MRPL36 Large ribosomal subunit protein bL31m, Saccharomyces cerevisiae

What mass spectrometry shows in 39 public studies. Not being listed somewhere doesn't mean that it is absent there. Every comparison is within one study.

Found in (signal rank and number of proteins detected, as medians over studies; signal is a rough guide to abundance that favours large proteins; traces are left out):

colonies  rank 1400 of 2500 (1 study)
cultured cells  rank 1800 of 3700 (26 studies, middle half 1600 to 2300)

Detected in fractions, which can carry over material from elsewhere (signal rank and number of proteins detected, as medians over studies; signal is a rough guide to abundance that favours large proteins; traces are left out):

cultured cells, vacuolar membrane  rank 64 of 2600 (1 study)
cultured cells, mitochondria  rank 420 of 2700 (4 studies, 230 to 880)
cultured cells, nucleus  rank 650 of 3300 (1 study)

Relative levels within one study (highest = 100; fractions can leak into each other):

fractions of cultured cells: 1,000 g pellet 100, 3,000 g pellet 72, 6,000 g pellet 20

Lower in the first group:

ups1Δ vs wild type [Saccharomyces cerevisiae cells grown in synthetic complete glucose medium]: 2.8× (n=4)
PMR1 deletion vs wild type [Saccharomyces cerevisiae cells grown on synthetic minimal glucose medium for 24 h]: 1.3× (n=3)
37 °C vs 23 °C in wild type [mitochondria isolated from Saccharomyces cerevisiae YPH499 cells]: 1.6× (n=4)

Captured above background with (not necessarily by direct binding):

HA-PUB1 WT pull-down vs background control pull-down [anti-HA pull-downs from Saccharomyces cerevisiae cell lysates]: 370× (n=5)
HA-PUB1 mutant N pull-down vs background control pull-down [anti-HA pull-downs from Saccharomyces cerevisiae cell lysates]: 69× (n=5)
Prp43-TAP pull-down vs untagged control pull-down [TAP pull-downs from Saccharomyces cerevisiae BY4741 cells grown in YPD]: quantified only in Prp43-TAP (n=4)
FLAG-tagged Jlp2 pull-down vs HA-tagged Jlp2 control [anti-FLAG pull-downs from Saccharomyces cerevisiae cells]: 7.6× (n=4)
Phb2-FLAG pull-down vs untagged wild-type control, LDS elution [anti-FLAG pull-downs from lysed mitochondria of Saccharomyces cerevisiae]: 3.3× (n=3)